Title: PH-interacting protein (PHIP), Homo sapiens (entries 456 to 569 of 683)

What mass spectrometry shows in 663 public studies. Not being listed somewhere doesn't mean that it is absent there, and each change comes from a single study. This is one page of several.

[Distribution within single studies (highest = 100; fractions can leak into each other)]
- RKO cells 100, induced pluripotent stem cells 83, HT-29 cells 57
- THP-1 cells 100, MOLM-13 cells 70, HEL92.1.7 cells 67, KG-1a cells 62, down to PLB-985 cells 19
- SK-BR-3 cells membranes 100, PNT2 cells membranes 47
- induced pluripotent stem cells 100, iPSC-derived endothelial cells 7, HUVEC 5
- Jurkat cells 100, A431 cells 98, K562 cells 76, MCF7 cells 73, down to SK-MEL-2 cells 37
- Panc 10.05 cells 100, MIA PaCa-2 cells 97, HPAC cells 79, PANC-1 cells 54, down to AsPC-1 cells 22
- fractions of neural stem cells: nucleus 100, whole 6, cytosol 2

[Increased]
- thalidomide-degrader-resistant vs parental [human A1847 ovarian cancer cells]: 1.6× (n=4)
- riboflavin-deficient vs 1 µM riboflavin medium, 144 h [human A375 melanoma cells]: 2.3× (n=5)
- 3D culture vs 2D culture [human C3A hepatocellular carcinoma cells]: 1.7× (n=3)
- day 25 vs day 0 of differentiation [human cerebral organoids derived from stem cells]: 1.5× (n=4)
- neoplastic parenchyma vs histologically healthy acinar parenchyma [microdissected parenchymal regions of pancreas from pancreatic ductal adenocarcinoma patients]: 2.9× (n=9)
- 50 µM mitragynine (24 h) vs DMSO vehicle [human HT-29 colorectal adenocarcinoma cells]: 1.7× (n=5)
- iPSC 201B7 vs parental dermal fibroblasts [human induced pluripotent stem cells 201B7 vs human dermal fibroblasts HDF1388 in culture]: 2.5× (n=3)
- day 3 of neuronal differentiation vs undifferentiated iPSCs [human KOLF2.1J iPSCs differentiated into neurons in culture]: 1.8× (n=5)
- day 7 of neuronal differentiation vs undifferentiated iPSCs [human KOLF2.1J iPSCs differentiated into neurons in culture]: 2× (n=5)
- day 5 vs day 0 of doxycycline-induced NGN3 differentiation [human NGN3-inducible iPSC-derived neurons (NGN3m line) differentiated in culture]: 1.5× (n=3)
- chronic BRAF-inhibitor resistant vs parental, both DMSO-treated [human K029A melanoma cells]: 1.3× (n=3)
- 10-fold excess cysteine vs complete medium (24 h) [human K562 cells]: 1.6× (n=4)
- large cell neuroendocrine carcinoma vs adenocarcinoma [early-stage non-small cell lung cancer tumours]: 1.8× (n=10)
- classical Hodgkin lymphoma cells vs small lymphocytic lymphoma cells [laser-microdissected cells from FFPE lymph node tissue of a patient with composite lymphoma]: 2.8× (n=4, technical repeats)
- co-culture with neural progenitor cells vs spheroids alone [human MCF-7 breast cancer cells FACS-sorted from 3D spheroids]: 1.3× (n=4)
- PC3 prostate cancer cells vs benign RWPE-1 cells, both in MEM [human PC3 prostate cancer cells vs human RWPE-1 benign prostate epithelial cells]: 1.8× (n=3)
- KSFM vs MEM culture medium in RWPE-1 cells [human RWPE-1 benign prostate epithelial cells]: 1.7× (n=3)
- retinoic acid then retinoic acid plus TPA in 10% FBS for 6 days vs undifferentiated [human SH-SY5Y neuroblastoma cells]: 1.7× (n=3)
- MVA infection (12 h) vs mock-infected (12 h) [PMA-differentiated human THP-1 macrophages]: 1.5× (n=2)
- MVA infection with cytosine arabinoside (12 h) vs mock-infected (12 h) [PMA-differentiated human THP-1 macrophages]: 1.5× (n=2)
- LPS + IFNγ (48 h) vs PBS control [PMA-differentiated human THP-1 macrophages]: 2.2× (n=4)
- 2% DMSO vs N2B27 medium without DMSO [human naive pluripotent stem cells differentiated in 2D culture toward trophectoderm]: 1.5×
- H2O2 (60 min) vs untreated [chromatin fraction of human U2OS cells]: 1.5× (n=4)
- DON vs untreated [human U937 promonocytic cells]: 1.4× (n=3)
- DON plus prostratin vs untreated [human U937 promonocytic cells]: 1.3× (n=3)

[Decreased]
- 6 Gy irradiation (48 h) vs untreated, in PBRM1 knockout cells [human 1BR3-hTERT immortalized fibroblasts]: 1.3× (n=2)
- PeS-9 (4 µM, 48 h) vs DMSO vehicle [human 22Rv1 prostate cancer cells]: 1.7× (n=3)
- RTCB knockout vs non-targeting control, both pre-treated with interferon alpha [human A549 lung adenocarcinoma cells pre-treated with interferon alpha]: 1.6× (n=4)
- osteogenic induction for 14 days vs growth medium (day 0), mock control cells [human ASC/TERT1 adipose-derived mesenchymal stem cells carrying an empty vector]: 1.8× (n=3)
- osteogenic induction for 14 days vs growth medium (day 0), control shRNA cells [human ASC/TERT1 adipose-derived mesenchymal stem cells carrying a control shRNA vector]: 1.6× (n=3)
- EBV infection (2 days) vs uninfected [primary B cells isolated from human peripheral blood and cultured]: 1.5× (n=3)
- EBV infection (4 days) vs uninfected [primary B cells isolated from human peripheral blood and cultured]: 1.8× (n=3)
- EBV infection (7 days) vs uninfected [primary B cells isolated from human peripheral blood and cultured]: 1.8× (n=3)
- EBV infection (14 days) vs uninfected [primary B cells isolated from human peripheral blood and cultured]: 1.6× (n=3)
- EBV infection (28 days) vs uninfected [primary B cells isolated from human peripheral blood and cultured]: 1.4× (n=3)
- RS-35d (20 µM, 24 h) vs DMSO vehicle [human BxPC-3 pancreatic ductal adenocarcinoma cells]: 2× (n=3)
- 1% O2 vs 20% O2 for 7 days [primary human coronary artery endothelial cells cultured for 7 days]: quantified only in 20% O2 (n=5)
- cortical organoids (IDMA medium) vs undifferentiated iPSCs [10-week cortical organoids differentiated from human induced pluripotent stem cells vs human induced pluripotent stem cells (UCLiOO017-A-1 line)]: 1.8× (n=3)
- p62 knockdown vs control shRNA [cultured human cancer cells carrying mutant p53 R273H]: 1.5× (n=2)
- STM METTL3 inhibitor vs DMSO [cultured human cells]: 1.4× (n=4)
- menadione vs untreated [human DU145 prostate cancer cells]: 1.5× (n=4)
- embryoid body differentiation vs undifferentiated stem cells [embryoid bodies differentiated from human HS980 embryonic stem cells vs human HS980 embryonic stem cells]: 1.4× (n=3)
- doxycycline-induced EWSR1-FLI1 knockdown vs untreated [human EW-1 Ewing sarcoma cells with doxycycline-inducible EWSR1-FLI1 shRNA]: 1.6× (n=3)
- doxycycline-induced EWSR1-FLI1 knockdown vs untreated [human EW-7 Ewing sarcoma cells with doxycycline-inducible EWSR1-FLI1 shRNA]: 1.6× (n=3)
- 5 µM DDI199 (48 h) vs untreated [patient-derived GNS166 glioma stem cells]: 5.2× (n=3)
- 5 µM FRB56 vs untreated [patient-derived GNS166 glioma stem cells cultured as adherent neural stem cell cultures]: 1.5× (n=4)
- gefitinib-resistant HCC827/GR vs parental HCC827 [human HCC827 lung adenocarcinoma cells]: 2× (n=3)
- replicative senescent vs proliferative [NP-40-insoluble fraction of human IMR90 lung fibroblasts]: 1.6× (n=4)
- replicative senescent vs proliferative, both ATP-supplemented [NP-40-insoluble fraction of human IMR90 lung fibroblasts]: 1.6× (n=4)
- Inflachromene (5 days) vs untreated [proliferative early-passage human IMR90 lung fibroblasts]: 1.6× (n=3)
- DMAG-17 (3 days) vs untreated [proliferative early-passage human IMR90 lung fibroblasts]: 2.4× (n=3)
- serum starvation (0.01% FBS, 1 day) vs complete medium [proliferative early-passage human IMR90 lung fibroblasts]: 1.6× (n=3)
- induced hepatocytes vs iPSCs, both control [induced hepatocytes differentiated from human iPSCs in culture vs human induced pluripotent stem cells]: quantified only in iPSC control (n=5)
- day 1 vs day 0 of neuronal differentiation [H9 human embryonic stem cells differentiating into induced neurons by NGN2 induction]: 1.4× (n=2)
- day 2 vs day 0 of neuronal differentiation [H9 human embryonic stem cells differentiating into induced neurons by NGN2 induction]: 1.8× (n=2)
- day 4 vs day 0 of neuronal differentiation [H9 human embryonic stem cells differentiating into induced neurons by NGN2 induction]: 1.9× (n=2)
- day 6 vs day 0 of neuronal differentiation [H9 human embryonic stem cells differentiating into induced neurons by NGN2 induction]: 1.9× (n=2); this study has 3 more such comparisons
- day 60 vs day 5 of maturation, cTnC D65A mutant [human iPSC-derived cardiomyocytes]: 7.1× (n=3)
- iPSC-derived endothelial cells (day 21) vs undifferentiated iPSCs [human iPSC-derived endothelial cells vs human induced pluripotent stem cells]: 12× (n=3)
- day 17 of differentiation vs day 0 [human induced pluripotent stem cells differentiated into keratinocytes in culture]: 2.7× (n=5)
- day 28 of neuronal differentiation vs undifferentiated iPSCs [human KOLF2.1J iPSCs differentiated into neurons in culture]: 1.6× (n=5)
- day 21 of differentiation vs day 0 iPSCs [human Ff-I01 iPSCs differentiated into hepatocyte-like cells in 2D culture]: 1.6× (n=3)
- apical-out suspension culture vs Matrigel culture, both in differentiation medium for 6 days [human jejunal enteroids derived from adult stem cells]: 4.1× (n=4)
- differentiation day 4 (96 h) vs proliferating myoblasts (day -1) [immortalized human KM155C25 skeletal muscle satellite cells]: 1.4× (n=3)
- hepatocellular carcinoma vs intrahepatic cholangiocarcinoma on normal liver [fresh-frozen tumour tissue from patients with liver or bile duct cancers]: 13× (n=6)
- LNCaP prostate cancer cells vs benign RWPE-1 cells, both in MEM [human LNCaP prostate cancer cells vs human RWPE-1 benign prostate epithelial cells]: quantified only in RWPE-1 MEM (n=3)
- palbociclib (7 days) vs DMSO, in serum-containing medium [human MDA-MB-231 breast cancer cells]: 2.1× (n=2)
- palbociclib (7 days) vs DMSO, serum-free medium for the last 24 h [human MDA-MB-231 breast cancer cells]: 1.9× (n=3)
- radioresistant OE33R vs parental radiosensitive OE33P [human OE33 oesophageal adenocarcinoma cells]: 1.8× (n=4)
- RMC-7977 (168 h) vs DMSO [human PANC-1 pancreatic cancer cells]: 2.5× (n=3)
- day 59 duct-like organoids vs day 13 pancreatic progenitors [pancreatic cells differentiated in vitro from human embryonic stem cell line HUES8]: 1.6× (n=3)
- 5 uM brequinar (7 days) vs DMSO [human PaTu-8902 pancreatic cancer cells]: 1.4× (n=3)
- STAU1 knockdown vs control [human RD embryonal rhabdomyosarcoma cells]: 1.5× (n=3)
- day 8 vs day 0 of neuronal induction, 2D culture [human ReNcell neural stem cells differentiated into neurons]: 1.6× (n=2)
- day 18 vs day 0 of neuronal induction, 2D culture [human ReNcell neural stem cells differentiated into neurons]: 1.8× (n=2)
- palbociclib 6 days vs 2 days [human RPE1 cells arrested in G1 with palbociclib]: 1.7× (n=3)
- palbociclib alone (enlarged) vs palbociclib plus Torin1 for 6 days [human RPE1 cells arrested in G1 with palbociclib]: 2.5× (n=3)
- enlarged cells vs contact-inhibited cells, both in palbociclib for 6 days [human RPE1 cells arrested in G1 with palbociclib]: 2.3× (n=3)
- heterozygous USP7 knockout vs wild type, undifferentiated [human SH-SY5Y neuroblastoma cells]: 1.8× (n=3)
- FT671 vs DMSO, undifferentiated [human SH-SY5Y neuroblastoma cells]: 8.3× (n=3)
- differentiation for 10 days vs undifferentiated, wild type [human SH-SY5Y neuroblastoma cells]: 2.1× (n=3)
- PMA-differentiated M0 macrophages vs undifferentiated THP-1 monocytes [PMA-differentiated human THP-1 macrophages vs human THP-1 cells]: 1.9× (n=3)
- TBXT-inhibiting DARPin D4 vs control DARPin E3_5, both with IGFBP3 knockout [human UM-Chor1 chordoma cells expressing Cas9]: 1.9× (n=3)
- aging vs control [human WI-38 fibroblast cells]: 2.4×

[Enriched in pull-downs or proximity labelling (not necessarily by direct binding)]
- GFP-ELOF1 pull-down vs GFP alone, after UV [GFP pull-downs from chromatin-enriched fractions of human cells]: quantified only in ELOF1 UV (n=4)
- mutant GFP-ELOF1 pull-down vs GFP alone, after UV [GFP pull-downs from chromatin-enriched fractions of human cells]: quantified only in ELOF1 mutant UV (n=4)
- GFP-NLS-TAF2 pull-down vs control pull-down [anti-GFP pull-downs from chromatin extracts of human cultured cells]: 2.2× (n=3)
- SpCas9-Flag pull-down vs negative control pull-down [anti-FLAG pull-downs from human DU145 cells]: 2.4× (n=3)
- UTP4-GFP pull-down vs control [anti-GFP pull-downs from human HCT116 cells]: 5× (n=3)
- APEX2-ULK1 vs APEX2 alone, both with FIP200 siRNA [APEX2 proximity-labelling streptavidin pull-downs from human HEK293 Flp-In T-REx cells]: 4.2× (n=3)
- BmTyr with Cu labeling vs untransfected [human HEK293T cells, nucleus proximity-labeling samples]: quantified only in BmTyr Cu (n=3)
- N-terminal BirA-PAX3-FOXO1 proximity labelling vs BirA alone [streptavidin pull-downs of biotinylated proteins from human HEK293T cells]: quantified only in N-BirA PAX3-FOXO1 (n=4)
- C-terminal BirA-PAX3-FOXO1 proximity labelling vs BirA alone [streptavidin pull-downs of biotinylated proteins from human HEK293T cells]: quantified only in C-BirA PAX3-FOXO1 (n=4)
- organic solvent extraction followed by Ti4+-IMAC capture vs total cell lysate [human 293T cells]: 21× (n=3)
- organic solvent extraction of cross-linked nucleic acid-protein complexes vs total cell lysate [human 293T cells]: 4.3× (n=3)
- EV RNA-tagged pull-down vs control, 1 h co-incubation [RNA-binding protein pull-downs from human Jurkat T cells co-incubated with EVs from RBE cells]: 5.9× (n=3)
- EV RNA-tagged pull-down vs control, 3 h co-incubation [RNA-binding protein pull-downs from human Jurkat T cells co-incubated with EVs from RBE cells]: 17× (n=3)
- UVC-irradiated EdU-labelled vs non-irradiated EdU-labelled [anti-EdU/streptavidin pull-downs of repaired chromatin from hTert-immortalised human skin fibroblasts]: 4.4× (n=3)
- UVC-irradiated EdU-labelled vs UVC-irradiated unlabelled [anti-EdU/streptavidin pull-downs of repaired chromatin from hTert-immortalised human skin fibroblasts]: 3.8× (n=3)

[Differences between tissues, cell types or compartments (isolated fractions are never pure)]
- blood outgrowth endothelial cells vs umbilical vein endothelial cells, both untreated [Homo sapiens]: 1.6× lower (n=3)
- nucleus vs cytosol, resting cells [Homo sapiens CD4+ T cells]: 9.9× higher (n=3)
- isolated cerebral vessels vs bulk cortical tissue [cortical brain tissue of healthy adult humans]: 6.7× higher (n=4)
- cortical plate vs ventricular zone [microdissected layers of human developing neocortex]: 4.2× lower (n=4, technical repeats)
- nucleus vs cytoplasm in mock-infected cells [Homo sapiens cultured cells]: 150× higher (n=4)
- embryonic stem cells vs foreskin fibroblasts [Homo sapiens]: quantified only in hESCs (n=3)
- fibroblasts vs iPSCs [Homo sapiens]: 1.8× lower (n=3)
- foreskin fibroblasts vs H9 embryonic stem cells [Homo sapiens]: 1.5× lower (n=3)